**Taf1 (Transcription initiation factor TFIID subunit 1), Mus musculus [Q80UV9]**

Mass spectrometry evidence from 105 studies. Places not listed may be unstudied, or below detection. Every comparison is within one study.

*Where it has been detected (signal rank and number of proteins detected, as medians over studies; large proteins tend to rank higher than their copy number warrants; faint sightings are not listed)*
  calvaria | no. 570 of 4600 (1 study)
  pelvis | no. 780 of 6100 (1 study)
  forearm bone | no. 830 of 6400 (1 study)
  femur | no. 860 of 6200 (1 study)
  spermatocytes | no. 1700 of 7000 (1 study)
  MH22a cells | no. 1900 of 6300 (1 study)
  CGR8 cells | no. 1900 of 6000 (1 study)
  Th17 cells | no. 1900 of 6000 (1 study)
  lymph node T cells | no. 2100 of 7000 (1 study)
  testis | no. 2400 of 8400 (3 studies, 130 to 3900)
  E0771 cells | no. 2100 of 6000 (1 study)
  activated CD4+ T cells | no. 1900 of 4400 (1 study)
  B cells | no. 2300 of 6800 (2 studies, 1200 to 3400)
  MIN6 cells | no. 2700 of 8300 (1 study)
  cortical GFP-negative cells | no. 1700 of 3200 (1 study)
  natural killer cells | no. 2100 of 4600 (1 study)
  MutuDC cells | no. 2600 of 6400 (1 study)
  activated B cells | no. 2900 of 7800 (2 studies, 2600 to 3100)
  Th2 cells | no. 2800 of 7200 (2 studies, 2600 to 2900)
  colon epithelium (Mus musculus with Citrobacter rodentium) | no. 2800 of 6300 (1 study)
  colon epithelial cells | no. 3200 of 7700 (1 study)
  small cell lung cancer cells | no. 2800 of 5700 (1 study)
  spermatogonia | no. 2800 of 5900 (2 studies, 2700 to 2900)
  embryonic fibroblasts | no. 3300 of 7700 (3 studies, 2600 to 5700)
  spleen B cells | no. 3100 of 5900 (2 studies, 2800 to 3300)
  lineage-negative bone marrow cells | no. 2500 of 4000 (1 study)
  embryonic stem cells | no. 3400 of 7200 (7 studies, 2000 to 4400)
  naive CD8+ T cells | no. 2700 of 4300 (1 study)
  hepatoma cells | no. 3800 of 8600 (1 study)
  naive CD4+ T cells | no. 2700 of 4200 (2 studies, 2400 to 2900)
  retina | no. 3400 of 6700 (2 studies, 3100 to 3700)
  round spermatids | no. 3500 of 7000 (1 study)
  glomeruli | no. 4200 of 9700 (1 study)
  intestinal crypts | no. 2700 of 4100 (1 study)
  T cells | no. 3600 of 6800 (2 studies, 2800 to 4300)
  IMG microglial cells | no. 4000 of 8300 (1 study)
  liver | no. 3900 of 7200 (3 studies, 3600 to 7000)
  CD8+ T cells | no. 3800 of 6800 (8 studies, middle half 3300 to 4100)
  lung | no. 4500 of 9100 (3 studies, 4200 to 4900)
  Ba/F3 cells | no. 3600 of 5700 (1 study)
  ML-1 cells | no. 4000 of 7000 (1 study)
  brain | no. 4400 of 8200 (2 studies, 1300 to 7400)
  Neuro-2a cells | no. 4100 of 7200 (2 studies, 3600 to 4600)
  CD4+ T cells | no. 4100 of 7100 (5 studies, 2200 to 4300)
  kidney | no. 4600 of 9000 (2 studies, 2200 to 7000)
  ovary | no. 4300 of 7900 (1 study)
  AML cells | no. 3700 of 5600 (1 study)
  blood progenitor cells | no. 4600 of 8300 (1 study)
  NSC-34 cells | no. 4000 of 6300 (1 study)
  somites | no. 4500 of 7800 (1 study)
  liver sinusoidal endothelial cells | no. 4200 of 6500 (1 study)
  cortical neurons | no. 4300 of 6700 (2 studies, 3200 to 5500)
  astrocytes | no. 4200 of 6200 (1 study)
  microglia | no. 4600 of 7400 (3 studies, 4100 to 5000)
  posterior presomitic mesoderm | no. 4700 of 7400 (1 study)
  pluripotent stem cells | no. 4600 of 7000 (1 study)
  kidney glomerulus | no. 5100 of 8800 (1 study)
  bone marrow inflammatory monocytes | no. 4500 of 6700 (1 study)
  anterior presomitic mesoderm | no. 4800 of 7500 (1 study)
  forebrain | no. 4900 of 7600 (1 study)
  embryo head | no. 5000 of 7400 (1 study)
  thymus | no. 5300 of 7900 (2 studies, 5200 to 5400)
  bone marrow-derived macrophages | no. 5400 of 7800 (1 study)
  spinal cord macrophages | no. 5600 of 8400 (1 study)
  colon | no. 5900 of 8800 (1 study)

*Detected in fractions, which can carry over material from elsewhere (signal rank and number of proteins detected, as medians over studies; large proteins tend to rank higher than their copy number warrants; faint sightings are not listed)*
  embryonic stem cells, chromatin | no. 920 of 7900 (1 study)
  embryonic stem cells, nuclear extract | no. 710 of 3800 (1 study)
  embryonic stem cells, nucleus | no. 2000 of 6700 (1 study)

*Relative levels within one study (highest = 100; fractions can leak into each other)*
  fractions of neural stem cells: nucleus 100, whole 30, cytosol 17

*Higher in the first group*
  DSS colitis day 80 vs healthy [decellularized extracellular matrix of colon from mice]: 3.5x (n=5)
  120 h vs 0 h [mouse embryonic stem cell-derived gastruloids]: 1.6x (n=3)

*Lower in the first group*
  activated vs naive [primary B cells from mouse lymph nodes]: 1.7x (n=3)
  LPS and IL-4 (24 h) vs naive [CD19+ B cells sorted from lymph nodes of adult C57BL/6 mice]: 1.6x (n=3)
  anti-CD40 + IL-4 (40 h) vs naive [B cells purified from lymph nodes of adult C57BL/6 mice]: 2x (n=3)
  anti-IgM + anti-CD40 (40 h) vs naive [B cells purified from lymph nodes of adult C57BL/6 mice]: 2.1x (n=3)
  anti-IgM + anti-CD40 + IL-4 (40 h) vs naive [B cells purified from lymph nodes of adult C57BL/6 mice]: 1.7x (n=3)
  anti-IgM + IL-4 (40 h) vs naive [B cells purified from lymph nodes of adult C57BL/6 mice]: 1.8x (n=3)
  48 h vs 0 h [mouse embryonic stem cell-derived gastruloids]: 1.6x (n=3)
  96 h vs 0 h [mouse embryonic stem cell-derived gastruloids]: 1.6x (n=3)
  LPS (24 h) vs untreated, in MARCKS knockout cells [immortalized mouse macrophages with CRISPR MARCKS knockout]: 2.8x (n=3)
  4 weeks vs 1 week of age [kidney of C57BL/6J mice]: 2x (n=10)
  IgE and IL-4 vs untreated [cultured primary mouse mast cells]: 1.7x (n=4)
  IL-4 and IL-33 vs untreated [cultured primary mouse mast cells]: 1.5x (n=4)
  IgE, IL-4 and IL-33 vs untreated [cultured primary mouse mast cells]: 1.9x (n=4)
  cold (5 °C) vs thermoneutral (30 °C), 3 weeks [subcutaneous white adipose tissue of male C57BL/6J mice]: quantified only in sWAT thermoneutral (n=5)

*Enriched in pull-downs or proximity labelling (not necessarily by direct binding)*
  CBX7-TAF3 dual reader-BASU pull-down vs nuclear BASU alone [streptavidin pull-downs of nuclear lysates from mouse embryonic stem cells expressing BASU-tagged constructs]: 7.5x (n=4)
  TAF3 reader-BASU pull-down vs nuclear BASU alone [streptavidin pull-downs of nuclear lysates from mouse embryonic stem cells expressing BASU-tagged constructs]: 31x (n=4)
  BRD2 (anti-mAID) pull-down vs IgG control [anti-mAID pull-downs from nuclear extracts of mouse embryonic stem cells with endogenous BRD2-mAID-V5]: quantified only in BRD2 pull-down (n=3)

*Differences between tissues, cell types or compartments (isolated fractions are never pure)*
  nucleus vs whole cell input [mouse neural stem cells]: 3.4x higher (n=4)
  nucleus vs cytosol [mouse neural stem cells]: 5.7x higher (n=4)

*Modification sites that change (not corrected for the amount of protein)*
  S1173 phosphorylation (Q80UV9): JAK2 V617F vs wild-type JAK2, both untreated [mouse Ba/F3 pro-B cells expressing JAK2]: 2x higher (n=4)
  S1173 phosphorylation (Q80UV9): EPO vs untreated, wild-type JAK2 [mouse Ba/F3 pro-B cells expressing JAK2]: 1.5x lower (n=4)
  S1176 phosphorylation (Q80UV9): JAK2 V617F vs wild-type JAK2, both untreated [mouse Ba/F3 pro-B cells expressing JAK2]: 2.1x higher (n=4)
  S1176 phosphorylation (Q80UV9): EPO vs untreated, wild-type JAK2 [mouse Ba/F3 pro-B cells expressing JAK2]: 1.5x lower (n=4)
  S1176 phosphorylation (Q80UV9): quizartinib (24 h) vs untreated [mouse Ba/F3 cells expressing FLT3-ITD with the insertion in the juxtamembrane domain]: 1.9x higher (n=4)
  S1663 phosphorylation (UID192157): 1 Gy X-rays vs unirradiated, 4 h after irradiation [mouse IB10 embryonic stem cells]: 2.1x higher (n=6)
  S1669 phosphorylation (UID121444): 1 Gy X-rays vs unirradiated, 5 min after irradiation [mouse IB10 embryonic stem cells]: 1.7x lower (n=6)
  S1669 phosphorylation (UID121444): 1 Gy X-rays vs unirradiated, 0.5 h after irradiation, in Xrcc5 (Ku80) knockout cells [Xrcc5 (Ku80) knockout mouse IB10 embryonic stem cells]: 3.8x lower (n=4)
  S1672 phosphorylation (UID121445): 1 Gy X-rays vs unirradiated, 0.5 h after irradiation, in Xrcc5 (Ku80) knockout cells [Xrcc5 (Ku80) knockout mouse IB10 embryonic stem cells]: 3.8x lower (n=4)
  S1684 phosphorylation (Q80UV9): ruxolitinib and EPO vs EPO alone, wild-type JAK2 [mouse Ba/F3 pro-B cells expressing JAK2]: 1.8x higher (n=4)
  S1684 phosphorylation (Q80UV9): Ybx1 shRNA knockdown vs non-targeting shRNA [mouse Ba/F3 pro-B cells expressing JAK2 V617F]: 1.6x higher (n=4)
  S1690 phosphorylation (Q80UV9): Ybx1 shRNA knockdown vs non-targeting shRNA [mouse Ba/F3 pro-B cells expressing JAK2 V617F]: 2.2x higher (n=4)
  S1690 phosphorylation (Q80UV9): 4OHT induction of cRAF-ErT2 (2 h) vs non-induced, both with DMSO [Erk1-knockout, Erk2-null mouse embryonic stem cells expressing analogue-sensitive Erk2 Q103A and inducible cRAF-ErT2]: 1.6x higher (n=3)
  S1693 phosphorylation (Q80UV9): Ybx1 shRNA knockdown vs non-targeting shRNA [mouse Ba/F3 pro-B cells expressing JAK2 V617F]: 2.1x higher (n=4)
  S1693 phosphorylation (Q80UV9): 4OHT induction of cRAF-ErT2 (2 h) vs non-induced, both with DMSO [Erk1-knockout, Erk2-null mouse embryonic stem cells expressing analogue-sensitive Erk2 Q103A and inducible cRAF-ErT2]: 1.4x higher (n=3)
  S1799 phosphorylation (UID121454): 0.1 Gy X-rays vs unirradiated, 24 h after irradiation [mouse IB10 embryonic stem cells]: 2.1x lower (n=6)
  S1802 phosphorylation (UID121455): 0.1 Gy X-rays vs unirradiated, 24 h after irradiation [mouse IB10 embryonic stem cells]: 2.1x lower (n=6)
  S1820 and/or S1823 phosphorylation (Q80UV9): EPO vs untreated, wild-type JAK2 [mouse Ba/F3 pro-B cells expressing JAK2]: 1.6x lower (n=4)
  S1823 phosphorylation (Q80UV9): HBSS starvation (1 h) vs fed DMEM, in ULK1-re-expressing cells [ULK1/ULK2 double knockout mouse embryonic fibroblasts]: 1.6x lower (n=5)
  S1831 phosphorylation (D3YZK4): 72 h of epiblast-like cell induction vs untreated [mouse embryonic stem cells (E14TG2a) differentiated towards epiblast-like cells]: 2.2x lower (n=4)
  S1834 phosphorylation (D3YZK4): 72 h of epiblast-like cell induction vs untreated [mouse embryonic stem cells (E14TG2a) differentiated towards epiblast-like cells]: 2.5x lower (n=4)
  Y1665 phosphorylation (UID141327): 1 Gy X-rays vs unirradiated, 0.5 h after irradiation, in Xrcc5 (Ku80) knockout cells [Xrcc5 (Ku80) knockout mouse IB10 embryonic stem cells]: 3.8x lower (n=4)